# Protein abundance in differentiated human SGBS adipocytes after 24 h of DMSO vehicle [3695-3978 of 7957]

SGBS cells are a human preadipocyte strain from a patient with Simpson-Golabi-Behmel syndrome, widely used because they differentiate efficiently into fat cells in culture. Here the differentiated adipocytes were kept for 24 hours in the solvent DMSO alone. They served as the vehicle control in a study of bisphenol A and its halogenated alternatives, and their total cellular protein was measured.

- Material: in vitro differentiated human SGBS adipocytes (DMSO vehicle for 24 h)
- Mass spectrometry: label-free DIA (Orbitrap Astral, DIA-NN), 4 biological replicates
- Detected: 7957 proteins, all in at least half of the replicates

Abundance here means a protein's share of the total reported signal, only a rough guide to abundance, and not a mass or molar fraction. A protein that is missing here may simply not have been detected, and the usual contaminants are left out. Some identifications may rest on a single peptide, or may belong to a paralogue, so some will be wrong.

Bridge-like lipid transfer protein family member 3B (BLTP3B): 15 ppm; Periodic tryptophan protein 1 homolog (PWP1): 15 ppm; Pleckstrin homology domain-containing family M member 2 (PLEKHM2): 15 ppm; Clathrin light chain A (CLTA): 15 ppm; Protein cornichon homolog 1 (CNIH1): 15 ppm; Protein mono-ADP-ribosyltransferase PARP9 (PARP9): 15 ppm; N-acetylgalactosamine-6-sulfatase (GALNS): 15 ppm; Monocarboxylate transporter 4 (SLC16A3): 15 ppm; Neurabin-2 (PPP1R9B): 15 ppm; E3 ubiquitin-protein ligase ARIH1 (ARIH1): 15 ppm; Nucleoside diphosphate kinase homolog 7 (NME7): 15 ppm; Vesicle transport protein SFT2A (SFT2D1): 15 ppm; MAP7 domain-containing protein 1 (MAP7D1): 15 ppm; GTP-binding protein 2 (GTPBP2): 15 ppm; Protein-tyrosine kinase 2-beta (PTK2B): 15 ppm; Clathrin light chain B (CLTB): 15 ppm; Non-homologous end joining factor IFFO1 (IFFO1): 15 ppm; Testis-specific Y-encoded-like protein 1 (TSPYL1): 14 ppm; Armadillo repeat-containing protein 6 (ARMC6): 14 ppm; Cell division cycle 5-like protein (CDC5L): 14 ppm; Transmembrane 9 superfamily member 1 (TM9SF1): 14 ppm; cGMP-dependent protein kinase 1 (PRKG1): 14 ppm; Ras-related protein Rab-12 (RAB12): 14 ppm.
CTP synthase 2 (CTPS2): 14 ppm; Small nuclear ribonucleoprotein F (SNRPF): 14 ppm; Echinoderm microtubule-associated protein-like 3 (EML3): 14 ppm; Trafficking protein particle complex subunit 10 (TRAPPC10): 14 ppm; Thymidine phosphorylase (TYMP): 14 ppm; Reticulophagy regulator 2 (RETREG2): 14 ppm; Zinc finger Ran-binding domain-containing protein 2 (ZRANB2): 14 ppm; Dolichyl pyrophosphate Glc1Man9GlcNAc2 alpha-1,3-glucosyltransferase (ALG8): 14 ppm; Trafficking protein particle complex subunit 12 (TRAPPC12): 14 ppm; Serine/threonine-protein kinase 32C (STK32C): 14 ppm; 3'-5' RNA helicase YTHDC2 (YTHDC2): 14 ppm; Tyrosyl-DNA phosphodiesterase 2 (TDP2): 14 ppm; Protein C3orf33 (C3orf33): 14 ppm; Kinesin-associated protein 3 (KIFAP3): 14 ppm; Protein C-mannosyl-transferase DPY19L1 (DPY19L1): 14 ppm; Nesprin-3 (SYNE3): 14 ppm; Pleckstrin homology domain-containing family A member 2 (PLEKHA2): 14 ppm; Mitochondrial import inner membrane translocase subunit Tim29 (TIMM29): 14 ppm; Endoplasmic reticulum metallopeptidase 1 (ERMP1): 14 ppm; Prefoldin subunit 6 (PFDN6): 14 ppm; Treacle protein (TCOF1): 14 ppm; Immunity-related GTPase family Q protein (IRGQ): 14 ppm; Microtubule-associated protein tau (MAPT): 14 ppm.
Polyprenal reductase (SRD5A3): 14 ppm; La-related protein 7 (LARP7): 14 ppm; Molybdopterin synthase catalytic subunit (MOCS2): 14 ppm; NADH dehydrogenase (ubiquinone) complex I, assembly factor 6 (NDUFAF6): 14 ppm; Cullin-7 (CUL7): 14 ppm; Pleckstrin homology domain-containing family A member 1 (PLEKHA1): 14 ppm; E3 ubiquitin-protein ligase HECTD3 (HECTD3): 14 ppm; Anthrax toxin receptor 2 (ANTXR2): 14 ppm; Golgin subfamily A member 1 (GOLGA1): 14 ppm; Gamma-glutamylaminecyclotransferase (GGACT): 14 ppm; Phosphatidylinositol 4-kinase beta (PI4KB): 14 ppm; EEF1A lysine methyltransferase 4 (EEF1AKMT4): 14 ppm; Ribosome biogenesis regulatory protein homolog (RRS1): 14 ppm; Porphobilinogen deaminase (HMBS): 14 ppm; Exopolyphosphatase PRUNE1 (PRUNE1): 14 ppm; Melanoma inhibitory activity protein 2 (MIA2): 14 ppm; Protein LSM12 (LSM12): 14 ppm; Large ribosomal subunit protein mL49 (MRPL49): 14 ppm; Calcium-independent phospholipase A2-gamma (PNPLA8): 14 ppm; Secernin-3 (SCRN3): 14 ppm; Torsin-2A (TOR2A): 14 ppm; Serine/threonine-protein kinase 10 (STK10): 14 ppm; Protein numb homolog (NUMB): 14 ppm.
Solute carrier family 25 member 32 (SLC25A32): 14 ppm; 5-cytosine rRNA methyltransferase NSUN4 (NSUN4): 14 ppm; Palmitoyltransferase ZDHHC4 (ZDHHC4): 14 ppm; WD repeat and FYVE domain-containing protein 3 (WDFY3): 14 ppm; Vasorin (VASN): 14 ppm; Lysosomal cobalamin transport escort protein LMBD1 (LMBRD1): 14 ppm; Paralemmin-1 (PALM): 14 ppm; Pterin-4-alpha-carbinolamine dehydratase 2 (PCBD2): 14 ppm; Cytochrome P450 4F12 (CYP4F12): 14 ppm; NmrA-like family domain-containing protein 1 (NMRAL1): 14 ppm; ATP-dependent RNA helicase DDX42 (DDX42): 14 ppm; Non-histone chromosomal protein HMG-14 (HMGN1): 14 ppm; Sigma intracellular receptor 2 (TMEM97): 14 ppm; Bifunctional 3'-phosphoadenosine 5'-phosphosulfate synthase 2 (PAPSS2): 14 ppm; Rho GTPase-activating protein 18 (ARHGAP18): 14 ppm; Chromobox protein homolog 5 (CBX5): 14 ppm; Phosphatidate cytidylyltransferase 2 (CDS2): 14 ppm; Elongation factor-like GTPase 1 (EFL1): 14 ppm; Transmembrane protein 192 (TMEM192): 14 ppm; 17S U2 SnRNP complex component HTATSF1 (HTATSF1): 14 ppm; Dual specificity protein phosphatase 23 (DUSP23): 14 ppm; Protein canopy homolog 3 (CNPY3): 14 ppm; Integral membrane protein GPR180 (GPR180): 14 ppm.
Unconventional prefoldin RPB5 interactor 1 (URI1): 14 ppm; Probable E3 ubiquitin-protein ligase IRF2BPL (IRF2BPL): 14 ppm; PRKC apoptosis WT1 regulator protein (PAWR): 14 ppm; NADH-ubiquinone oxidoreductase chain 6 (MT-ND6): 14 ppm; High mobility group protein B2 (HMGB2): 14 ppm; Rho GTPase-activating protein 5 (ARHGAP5): 14 ppm; Chondroitin sulfate synthase 2 (CHPF): 14 ppm; MAP kinase-activated protein kinase 2 (MAPKAPK2): 14 ppm; GTP-binding protein 1 (GTPBP1): 14 ppm; Vacuolar ATPase assembly integral membrane protein VMA21 (VMA21): 14 ppm; Integrator complex subunit 11 (INTS11): 14 ppm; Evolutionarily conserved signaling intermediate in Toll pathway, mitochondrial (ECSIT): 14 ppm; Tetraspanin-14 (TSPAN14): 14 ppm; Protein CEBPZOS (CEBPZOS): 14 ppm; Activating signal cointegrator 1 complex subunit 1 (ASCC1): 14 ppm; Large ribosomal subunit protein mL46 (MRPL46): 14 ppm; Calretinin (CALB2): 14 ppm; Phosducin-like protein 3 (PDCL3): 14 ppm; IQ motif and SEC7 domain-containing protein 1 (IQSEC1): 14 ppm; Coiled-coil and C2 domain-containing protein 1B (CC2D1B): 13 ppm; Leucine-rich repeat protein SHOC-2 (SHOC2): 13 ppm; Protein phosphatase 1G (PPM1G): 13 ppm; SUN domain-containing protein 2 (SUN2): 13 ppm.
Regulatory solute carrier protein family 1 member 1 (RSC1A1): 13 ppm; Receptor-type tyrosine-protein phosphatase F (PTPRF): 13 ppm; Tumor protein p53-inducible protein 11 (TP53I11): 13 ppm; Sterol regulatory element-binding protein cleavage-activating protein (SCAP): 13 ppm; Galactocerebrosidase (GALC): 13 ppm; Glia maturation factor beta (GMFB): 13 ppm; Cathepsin K (CTSK): 13 ppm; NAD-dependent protein deacetylase sirtuin-3, mitochondrial (SIRT3): 13 ppm; RNA-binding protein with serine-rich domain 1 (RNPS1): 13 ppm; Guanine nucleotide-binding protein-like 3 (GNL3): 13 ppm; Xyloside xylosyltransferase 1 (XXYLT1): 13 ppm; Adaptin ear-binding coat-associated protein 1 (NECAP1): 13 ppm; Mitochondrial nicotinamide adenine dinucleotide transporter SLC25A51 (SLC25A51): 13 ppm; Uncharacterized protein CXorf38 (CXorf38): 13 ppm; Secretory carrier-associated membrane protein 1 (SCAMP1): 13 ppm; Peptide-N(4)-(N-acetyl-beta-glucosaminyl)asparagine amidase (NGLY1): 13 ppm; CTTNBP2 N-terminal-like protein (CTTNBP2NL): 13 ppm; Dehydrodolichyl diphosphate synthase complex subunit DHDDS (DHDDS): 13 ppm; Ankyrin repeat and KH domain-containing protein 1 (ANKHD1): 13 ppm; Thioredoxin, mitochondrial (TXN2): 13 ppm; Rho guanine nucleotide exchange factor 10-like protein (ARHGEF10L): 13 ppm; Collagen alpha-1(XV) chain (COL15A1): 13 ppm; Retinaldehyde dehydrogenase 3 (ALDH1A3): 13 ppm.
Collagen alpha-2(V) chain (COL5A2): 13 ppm; Numb-like protein (NUMBL): 13 ppm; Protein phosphatase 1 regulatory subunit 3D (PPP1R3D): 13 ppm; Disintegrin and metalloproteinase domain-containing protein 17 (ADAM17): 13 ppm; Gap junction alpha-1 protein (GJA1): 13 ppm; NAD-dependent protein deacetylase sirtuin-1 (SIRT1): 13 ppm; Zinc finger CCCH-type antiviral protein 1 (ZC3HAV1): 13 ppm; Tetraspanin-13 (TSPAN13): 13 ppm; RNA-binding protein Musashi homolog 2 (MSI2): 13 ppm; Ribosomal RNA processing protein 1 homolog A (RRP1): 13 ppm; Nesprin-1 (SYNE1): 13 ppm; Nucleoporin Nup43 (NUP43): 13 ppm; Ras-related protein Rab-7b (RAB7B): 13 ppm; Spermatogenesis-defective protein 39 homolog (VIPAS39): 13 ppm; Oxysterol-binding protein-related protein 10 (OSBPL10): 13 ppm; Gigaxonin (GAN): 13 ppm; Serine/threonine-protein kinase N1 (PKN1): 13 ppm; Ganglioside GM2 activator (GM2A): 13 ppm; G protein-coupled receptor kinase 3 (GRK3): 13 ppm; Actin-histidine N-methyltransferase (SETD3): 13 ppm; Nucleolar transcription factor 1 (UBTF): 13 ppm; Vacuolar fusion protein CCZ1 homolog B (CCZ1B/CCZ1): 13 ppm; Nucleolar complex protein 2 homolog (NOC2L): 13 ppm.
Cyclin-dependent kinase 12 (CDK12): 13 ppm; F-box/LRR-repeat protein 20 (FBXL20): 13 ppm; Mediator of RNA polymerase II transcription subunit 24 (MED24): 13 ppm; Ubiquitin carboxyl-terminal hydrolase 48 (USP48): 13 ppm; CLIP-associating protein 1 (CLASP1): 13 ppm; Mitochondrial fission regulator 1-like (MTFR1L): 13 ppm; Liprin-beta-2 (PPFIBP2): 13 ppm; Pyroglutamyl-peptidase 1 (PGPEP1): 13 ppm; Triacylglycerol hydrolase DDHD2 (DDHD2): 13 ppm; Cytoglobin (CYGB): 13 ppm; Syntaxin-binding protein 5 (STXBP5): 13 ppm; Ribosome quality control complex subunit NEMF (NEMF): 13 ppm; Transmembrane protein 106B (TMEM106B): 13 ppm; Triple QxxK/R motif-containing protein (TRIQK): 13 ppm; CCR4-NOT transcription complex subunit 4 (CNOT4): 13 ppm; Proline-serine-threonine phosphatase-interacting protein 2 (PSTPIP2): 13 ppm; Histone-lysine N-methyltransferase SETMAR (SETMAR): 13 ppm; Nuclear factor NF-kappa-B p100 subunit (NFKB2): 13 ppm; Sickle tail protein homolog (KIAA1217): 13 ppm; Rho guanine nucleotide exchange factor 12 (ARHGEF12): 13 ppm; Proline-, glutamic acid- and leucine-rich protein 1 (PELP1): 13 ppm; Inositol-tetrakisphosphate 1-kinase (ITPK1): 13 ppm; Arginine and glutamate-rich protein 1 (ARGLU1): 13 ppm.
Trafficking protein particle complex subunit 1 (TRAPPC1): 13 ppm; Cerebellar degeneration-related protein 2 (CDR2): 13 ppm; Inactive tyrosine-protein kinase PEAK1 (PEAK1): 13 ppm; Sorting nexin-27 (SNX27): 13 ppm; CCAAT/enhancer-binding protein beta (CEBPB): 13 ppm; Testis-expressed protein 2 (TEX2): 13 ppm; Histone deacetylase complex subunit SAP18 (SAP18): 13 ppm; General transcription factor IIE subunit 1 (GTF2E1): 13 ppm; Lipase maturation factor 1 (LMF1): 13 ppm; Phosphatidylinositol 4-phosphate 3-kinase C2 domain-containing subunit beta (PIK3C2B): 13 ppm; UPF0729 protein C18orf32 (C18orf32): 13 ppm; Ribonuclease P protein subunit p30 (RPP30): 13 ppm; Polypeptide N-acetylgalactosaminyltransferase 1 (GALNT1): 13 ppm; Methylthioribose-1-phosphate isomerase (MRI1): 13 ppm; 2'-5'-oligoadenylate synthase-like protein (OASL): 13 ppm; Ubiquitin domain-containing protein 1 (UBTD1): 13 ppm; DnaJ homolog subfamily B member 12 (DNAJB12): 13 ppm; CB1 cannabinoid receptor-interacting protein 1 (CNRIP1): 13 ppm; Carbamoyl-phosphate synthase [ammonia], mitochondrial (CPS1): 13 ppm; Pleckstrin homology-like domain family B member 2 (PHLDB2): 13 ppm; Midasin (MDN1): 13 ppm; Leucine-rich repeat flightless-interacting protein 2 (LRRFIP2): 13 ppm; Syntaxin-10 (STX10): 12 ppm.
CD9 antigen (CD9): 12 ppm; CDAN1-interacting nuclease 1 (CDIN1): 12 ppm, found in 3 of 4; GDP-mannose 4,6 dehydratase (GMDS): 12 ppm; Polyribonucleotide 5'-hydroxyl-kinase Clp1 (CLP1): 12 ppm; CBP80/20-dependent translation initiation factor (CTIF): 12 ppm; Protein LTV1 homolog (LTV1): 12 ppm; Ribosome biogenesis protein BRX1 homolog (BRIX1): 12 ppm; Pre-mRNA-splicing factor SYF2 (SYF2): 12 ppm, found in 3 of 4; Stromal membrane-associated protein 2 (SMAP2): 12 ppm; Large ribosomal subunit protein P2 (RPLP2): 12 ppm; Interleukin-1 receptor-associated kinase 3 (IRAK3): 12 ppm; Scaffold attachment factor B1 (SAFB): 12 ppm; Zinc finger FYVE domain-containing protein 21 (ZFYVE21): 12 ppm; Ubiquinone biosynthesis protein COQ9, mitochondrial (COQ9): 12 ppm; Mitofusin-1 (MFN1): 12 ppm; Transmembrane protein 120B (TMEM120B): 12 ppm; Tyrosine-protein kinase BAZ1B (BAZ1B): 12 ppm; Endoplasmic reticulum protein SC65 (P3H4): 12 ppm; Stromal membrane-associated protein 1 (SMAP1): 12 ppm; Ubiquitin-like-conjugating enzyme ATG3 (ATG3): 12 ppm; U4/U6 small nuclear ribonucleoprotein Prp31 (PRPF31): 12 ppm; pre-rRNA 2'-O-ribose RNA methyltransferase FTSJ3 (FTSJ3): 12 ppm; RNA-binding protein 10 (RBM10): 12 ppm.
Regulatory-associated protein of mTOR (RPTOR): 12 ppm; Iron-sulfur cluster co-chaperone protein HscB (HSCB): 12 ppm; Solute carrier family 12 member 2 (SLC12A2): 12 ppm; High mobility group nucleosome-binding domain-containing protein 4 (HMGN4): 12 ppm, found in 3 of 4; Spliceosome associated factor 3, U4/U6 recycling protein (SART3): 12 ppm; Deoxynucleoside triphosphate triphosphohydrolase SAMHD1 (SAMHD1): 12 ppm; Peroxisome proliferator-activated receptor gamma (PPARG): 12 ppm; Serine/arginine-rich splicing factor 6 (SRSF6): 12 ppm; Gasdermin-D (GSDMD): 12 ppm; Nuclear pore complex protein Nup153 (NUP153): 12 ppm; Proliferating cell nuclear antigen (PCNA): 12 ppm; Insulin-like growth factor-binding protein 5 (IGFBP5): 12 ppm; MICAL-like protein 1 (MICALL1): 12 ppm; Calmodulin-regulated spectrin-associated protein 2 (CAMSAP2): 12 ppm; Exosome complex component 10 (EXOSC10): 12 ppm; NADH dehydrogenase [ubiquinone] iron-sulfur protein 8, mitochondrial (NDUFS8): 12 ppm; Transmembrane protein 234 (TMEM234): 12 ppm, found in 3 of 4; Protein LSM14 homolog A (LSM14A): 12 ppm; Phosphatidylcholine:ceramide cholinephosphotransferase 2 (SGMS2): 12 ppm; Sorting nexin-19 (SNX19): 12 ppm; Sestrin-2 (SESN2): 12 ppm; WD and tetratricopeptide repeats protein 1 (WDTC1): 12 ppm; U2 small nuclear ribonucleoprotein B'' (SNRPB2): 12 ppm.
Epidermal growth factor receptor substrate 15 (EPS15): 12 ppm; Conserved oligomeric Golgi complex subunit 4 (COG4): 12 ppm; Protein furry homolog-like (FRYL): 12 ppm; EPM2A-interacting protein 1 (EPM2AIP1): 12 ppm; CCR4-NOT transcription complex subunit 3 (CNOT3): 12 ppm; Nuclear receptor-binding factor 2 (NRBF2): 12 ppm; von Willebrand factor A domain-containing protein 5A (VWA5A): 12 ppm; Nuclear pore complex protein Nup85 (NUP85): 12 ppm; Cytosolic arginine sensor for mTORC1 subunit 1 (CASTOR1): 12 ppm; RNA-binding protein NOB1 (NOB1): 12 ppm; Nucleoside diphosphate phosphatase ENTPD5 (ENTPD5): 12 ppm; Dol-P-Man:Man(7)GlcNAc(2)-PP-Dol alpha-1,6-mannosyltransferase (ALG12): 12 ppm; Protein phosphatase 1 regulatory subunit 12C (PPP1R12C): 12 ppm; ORM1-like protein 2 (ORMDL2): 12 ppm; NudC domain-containing protein 3 (NUDCD3): 12 ppm; Cytochrome c oxidase subunit 1 (MT-CO1): 12 ppm; Threonine--tRNA ligase, mitochondrial (TARS2): 12 ppm; Nuclear RNA export factor 1 (NXF1): 12 ppm; E3 ubiquitin-protein ligase BRE1A (RNF20): 12 ppm; Centrin-2 (CETN2): 12 ppm; Large ribosomal subunit protein mL54 (MRPL54): 12 ppm; FERM domain-containing protein 8 (FRMD8): 12 ppm; Serine/threonine-protein kinase A-Raf (ARAF): 12 ppm.
Tissue alpha-L-fucosidase (FUCA1): 12 ppm; Major facilitator superfamily domain-containing protein 10 (MFSD10): 12 ppm; Myeloid differentiation primary response protein MyD88 (MYD88): 12 ppm; Guanine nucleotide-binding protein-like 1 (GNL1): 12 ppm; Methyl-CpG-binding domain protein 2 (MBD2): 12 ppm; Coiled-coil domain-containing protein 25 (CCDC25): 12 ppm; Inactive N-acetylated-alpha-linked acidic dipeptidase-like protein 2 (NAALADL2): 12 ppm; Phytanoyl-CoA dioxygenase domain-containing protein 1 (PHYHD1): 12 ppm.